Pou3f4 – POU domain, class 3, transcription factor 4 in Mus musculus

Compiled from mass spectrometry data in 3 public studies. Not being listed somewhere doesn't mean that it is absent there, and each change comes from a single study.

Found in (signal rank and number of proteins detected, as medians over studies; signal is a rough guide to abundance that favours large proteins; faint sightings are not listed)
astrocytes  no. 1700 of 6200 (1 study)
spinal cord stem cell cultures  no. 2900 of 7700 (1 study)

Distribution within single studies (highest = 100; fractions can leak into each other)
fractions of neural stem cells: nucleus 100, whole 39

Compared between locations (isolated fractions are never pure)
nucleus vs whole cell input [mouse neural stem cells]: 2.4-fold higher (n=4)